## Rattus norvegicus Gstm2 – Glutathione S-transferase Mu 2

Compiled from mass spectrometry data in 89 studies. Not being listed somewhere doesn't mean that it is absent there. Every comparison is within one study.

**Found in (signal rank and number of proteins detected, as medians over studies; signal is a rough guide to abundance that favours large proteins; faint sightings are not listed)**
  primary hepatocytes  rank 18 of 2200 (1 study)
  testis  rank 24 of 3000 (4 studies, 7 to 36)
  liver  rank 28 of 3000 (14 studies, middle half 16 to 45)
  bronchoalveolar lavage fluid  rank 13 of 470 (1 study)
  ovary  rank 30 of 2400 (1 study)
  prostate  rank 43 of 3900 (1 study)
  Sertoli cells  rank 73 of 4400 (1 study)
  lung  rank 92 of 5100 (3 studies, 89 to 99)
  cochlea  rank 73 of 2000 (1 study)
  spermatocytes  rank 170 of 4300 (1 study)
  right atrium  rank 200 of 5700 (1 study)
  left atrium  rank 220 of 5600 (1 study)
  left ventricle  rank 240 of 5400 (1 study)
  right ventricle  rank 190 of 3200 (2 studies, 180 to 200)
  neurointermediate lobe of pituitary  rank 320 of 7400 (2 studies, 280 to 370)
  liver microtissues  rank 130 of 880 (1 study)
  heart left ventricle  rank 260 of 3300 (5 studies, 140 to 810)
  heart  rank 220 of 2100 (14 studies, middle half 200 to 240)
  trigeminal ganglion  rank 350 of 4800 (1 study)
  skeletal muscle  rank 260 of 2600 (2 studies, 240 to 290)
  colon  rank 220 of 1800 (1 study)
  bone marrow mesenchymal stromal cells  rank 500 of 7300 (1 study)
  cerebrospinal fluid  rank 160 of 730 (2 studies, 75 to 250)
  tibialis anterior muscle  rank 160 of 640 (1 study)
  gastrocnemius muscle  rank 140 of 400 (1 study)
  spermatids  rank 490 of 4200 (1 study)
  cardiac fibroblasts  rank 420 of 2800 (1 study)
  cardiomyocyte-neuron co-culture  rank 400 of 2500 (1 study)
  PC12 cells  rank 430 of 2700 (2 studies, 420 to 430)
  kidney tubules  rank 670 of 5900 (1 study)
  heart ventricle  rank 410 of 2100 (1 study)
  periodontal ligament  rank 220 of 600 (1 study)
  muscle  rank 340 of 1400 (1 study)
  cardiomyocytes  rank 540 of 3500 (4 studies, 400 to 1200)
  plantaris muscle  rank 300 of 1100 (1 study)
  kidney  rank 610 of 4000 (6 studies, 390 to 820)
  intestinal fluid  rank 290 of 480 (1 study)
  glomerulus  rank 1100 of 6200 (1 study)
  submandibular gland  rank 990 of 4700 (1 study)
  spleen  rank 850 of 2600 (1 study)
  skin  rank 510 of 780 (1 study)
  R28 cells  rank 1400 of 4200 (1 study)
  urine  rank 940 of 1900 (1 study)
  astrocytes  rank 1200 of 2200 (2 studies, 260 to 2100)
  brain  rank 1500 of 3300 (7 studies, 280 to 2300)
  frontal cortex  rank 2100 of 4800 (1 study)
  thymus  rank 1900 of 3800 (1 study)
  spinal cord  rank 2600 of 6200 (3 studies, 290 to 4200)
  heart primordium  rank 2900 of 7200 (1 study)
  atrial cardiomyocytes  rank 2500 of 4400 (1 study)
  hippocampus  rank 3800 of 8500 (2 studies, 1400 to 6200)
  cerebral cortex  rank 2600 of 3900 (1 study)
  primitive heart tube  rank 4300 of 7100 (1 study)

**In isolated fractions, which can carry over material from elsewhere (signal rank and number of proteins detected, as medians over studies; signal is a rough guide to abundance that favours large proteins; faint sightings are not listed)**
  primary hepatocytes, culture medium  rank 43 of 720 (1 study)
  liver, microsomes  rank 220 of 5400 (1 study)
  juxtamedullary renal cortex, depleted of abundant proteins  rank 210 of 1500 (1 study)
  outer renal cortex, depleted of abundant proteins  rank 230 of 1500 (1 study)
  spermatids, manchette  rank 340 of 1700 (1 study)
  L6 myoblasts, membranes  rank 1300 of 6200 (1 study)

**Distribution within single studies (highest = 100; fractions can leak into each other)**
  liver 100, testis 64, lung 16, heart 14, down to spleen 2
  testis 100, lung 25, skeletal muscle 13, kidney 10
  testis 100, liver 97, brain 8, kidney 7
  microvascular fragment spheroids 100, angiotumoroids 49, tumor cell spheroids 30

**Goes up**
  angiotumoroid (tumor cells plus microvascular fragments) vs tumor cell spheroid [angiotumoroids of primary rat breast tumor cells co-cultured with adipose-derived microvascular fragments in low-attachment culture vs spheroids of primary rat breast tumor cells grown in low-attachment culture]: 1.6x (n=4)
  3 days of differentiation vs undifferentiated myoblasts [membrane-enriched fraction of rat L6 myoblast cell line differentiated into myotubes]: 1.4x (n=3)
  7-day myotubes vs undifferentiated myoblasts [membrane-enriched fraction of rat L6 myoblast cell line differentiated into myotubes]: 1.6x (n=3)

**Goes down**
  angiotumoroid (tumor cells plus microvascular fragments) vs microvascular fragment spheroid [angiotumoroids of primary rat breast tumor cells co-cultured with adipose-derived microvascular fragments in low-attachment culture vs spheroids of rat adipose-derived microvascular fragments grown in low-attachment culture]: 2x (n=4)
  bile acid diet (1% w/w, 10 days) vs control diet [colonic epithelial cells isolated from male Wistar Munich rats]: 1.5x (n=5)
  pork protein diet vs casein diet [liver of male Sprague-Dawley rats]: 2.8x (n=10)
  ZSF1 obese HFpEF vs WKY control [liver of rats]: 1.6x (n=5)
  Tbx18 transduction vs GFP transduction [neonatal rat ventricular myocytes in culture]: 1.4x (n=5)
  ATG5 knockout vs wild type [rat PC12 cells (total cell lysate)]: 1.7x (n=3)

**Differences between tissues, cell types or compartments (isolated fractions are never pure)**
  brain vs liver [Rattus norvegicus]: 12x lower (n=3)
  C6 glioma cells vs astrocytes [Rattus norvegicus]: quantified only in Astrocytes alone (n=11)
  defect callus with scaffold vs contralateral bone, non-diabetic rats, 21 days [femoral bone tissue of rats]: 1.4x higher (n=4)
  kidney vs lung [Rattus norvegicus]: 2.7x lower (n=8, technical repeats)
  kidney vs liver [Rattus norvegicus]: 14x lower (n=3)
  tubules vs glomeruli, after ex vivo perifusion [Rattus norvegicus]: 2.4x higher (n=3)
  liver vs brain [Rattus norvegicus]: 10x higher (n=8, technical repeats)
  lung vs kidney [Rattus norvegicus]: 2.3x higher (n=4)
  skeletal muscle vs liver, both fresh frozen [Rattus norvegicus]: 5.6x lower (n=4)
  testis vs liver, both fresh frozen [Rattus norvegicus]: 1.9x higher (n=4)
  testis vs kidney [Rattus norvegicus]: 10x higher (n=4)